== Ugt3a2 (UDP-glucuronosyltransferase 3A2) in Mus musculus ==

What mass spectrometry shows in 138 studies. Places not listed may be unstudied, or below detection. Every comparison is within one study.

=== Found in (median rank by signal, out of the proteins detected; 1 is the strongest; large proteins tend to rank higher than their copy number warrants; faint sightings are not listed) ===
- kidney tubules [no. 290 of 6100 (2 studies, 260 to 310)]
- kidney [no. 360 of 4800 (28 studies, middle half 200 to 470)]
- liver [no. 600 of 4500 (92 studies, middle half 470 to 900)]
- glomerulus [no. 590 of 4000 (3 studies, 220 to 1600)]
- primary hepatocytes [no. 780 of 4900 (2 studies, 540 to 1000)]
- hepatocytes [no. 810 of 5300 (4 studies, 250 to 1700)]
- glomeruli [no. 1100 of 9700 (1 study)]
- kidney cortex [no. 590 of 1700 (2 studies, 240 to 950)]
- kidney (Mus musculus with Mouse kidney parvovirus) [no. 740 of 2100 (1 study)]
- kidney glomerulus [no. 2000 of 8800 (1 study)]
- mesangial cells [no. 1500 of 3500 (1 study)]
- liver sinusoidal endothelial cells [no. 2600 of 6500 (1 study)]
- glomerular endothelial cells [no. 2200 of 4000 (1 study)]
- liver-recruited macrophages [no. 2600 of 4600 (1 study)]
- visceral adipose tissue [no. 5900 of 8700 (1 study)]
- subcutaneous adipose tissue [no. 5900 of 8700 (1 study)]

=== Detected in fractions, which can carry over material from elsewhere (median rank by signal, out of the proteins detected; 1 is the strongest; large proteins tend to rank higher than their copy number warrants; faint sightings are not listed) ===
- kidney, integral membranes [no. 32 of 1700 (1 study)]
- kidney, extracted fraction [no. 190 of 2300 (1 study)]
- kidney, nuclear extract [no. 430 of 7200 (1 study)]
- liver, cytoplasm [no. 490 of 6600 (1 study)]
- primary hepatocytes, insoluble fraction [no. 290 of 2200 (1 study)]
- kidney tubular epithelial cells, mitochondria [no. 250 of 1400 (1 study)]
- liver, nuclear extract [no. 610 of 6500 (1 study)]
- liver, mitochondria [no. 370 of 1900 (6 studies, 230 to 540)]
- liver, membranes [no. 560 of 3500 (1 study)]
- liver, nucleus [no. 810 of 2800 (1 study)]
- liver, post-nuclear supernatant [no. 1100 of 3800 (1 study)]

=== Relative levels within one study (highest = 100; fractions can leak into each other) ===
- kidney 100, liver 46, brain 7
- kidney 100, liver 47, brain 8
- kidney 100, liver 34

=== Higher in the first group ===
- kidney of C57BL/6J mice | 4 weeks vs 1 week of age | 15× (n=10)
- liver of male C57BL/6 mice | NPLC0393 vs no NPLC0393, both with CCl4 | 1.8× (n=3)
- liver of C57BL/6J mice | 4 weeks vs 1 week of age | 2.2× (n=10)
- liver of female Lal-/- (lysosomal acid lipase-deficient) mice | lanifibranor (30 mg/kg, 21 days) vs vehicle | 2.3× (n=4)
- cytoplasmic fraction of livers from 3-month-old C57BL/6 mice | p62 T352A knock-in vs p62 wild type, both with hepatocyte Atg7 knockout | 3.1×
- primary hepatocytes isolated from liver of adult male C57BL/6NTac mice and 2D-cultured vs liver of adult male C57BL/6NTac mice | 24 h 2D culture of primary hepatocytes vs whole liver | 2.6× (n=8)

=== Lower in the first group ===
- kidney of adult mice | unilateral ureteral obstruction vs sham operation | 10× (n=5)
- mitochondria isolated from liver of adult C3H/HeJ mice | DEN-induced tumor vs saline-treated liver | 2.9× (n=8)
- mitochondria isolated from liver of adult C3H/HeJ mice | DEN-induced tumor vs nontumor tissue of DEN-treated mice | 1.6× (n=9)
- liver of C57BL/6N-background mice | Apc/Smad4 intestinal cancer cachexia vs wild-type littermates, females | 1.4× (n=2)
- liver of male C57BL/6 mice | CCl4 vs olive oil control | 1.8× (n=3)
- livers of adult female mice after 24 h fasting | hepatocyte Tsc1 knockout with RagA GTP vs wild type | 1.6× (n=4)
- liver of mice | advanced NASH (fibrotic) vs normal | 2× (n=8)
- liver of mice | Suox knockout vs wild type | 2.1× (n=5)
- peptidisc membrane protein library from liver of mice | high-fat diet with ethanol in drinking water vs untreated | 2.2× (n=3)
- liver of mice | liver-specific Lonp1 knockout vs wild type | 6.2× (n=3)
- cytoplasmic fraction of livers from 3-month-old C57BL/6 mice | hepatocyte-specific Atg7 knockout vs control | 2.3×
- liver of mice | long-acting glucagon analogue vs vehicle, chow diet | 2.1× (n=4)

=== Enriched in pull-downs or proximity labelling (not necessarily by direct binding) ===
- pull-downs with avidin beads from mouse liver lysate | RACK2 pull-down vs beads without RACK2 | 7.3× (n=2)

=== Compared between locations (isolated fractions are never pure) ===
- Mus musculus | abscess interface vs cortex, 10 days post infection | quantified only in Cortex 10 dpi (n=2)
- Mus musculus | kidney vs brain | 15× higher (n=2)
- Mus musculus | kidney vs brain | 13× higher (n=2)
- Mus musculus | abscess vs cortex, 4 days post infection | 3.9× lower (n=3)
- Mus musculus | abscess vs cortex, 10 days post infection | quantified only in Cortex 10 dpi (n=2)
- hepatocytes sorted by CD73 and E-cadherin from mouse liver | lobule layer 8 vs lobule layer 1 | 2.2× lower (n=5)
- Mus musculus | liver vs brain | 7.1× higher (n=2)
- Mus musculus liver | pericentric heterochromatin vs whole nuclei, liver | 37× lower (n=3)
- Mus musculus | liver vs brain | 6× higher (n=2)
- Mus musculus | lung vs kidney | quantified only in kidney (n=3)
- Mus musculus membranes | lung vs liver | quantified only in Liver untreated (n=3)
- Mus musculus nuclear extract | lung vs liver, ZT7 | quantified only in Liver ZT7 (n=3)
- Mus musculus nuclear extract | lung vs liver, ZT10 | quantified only in Liver ZT10 (n=3)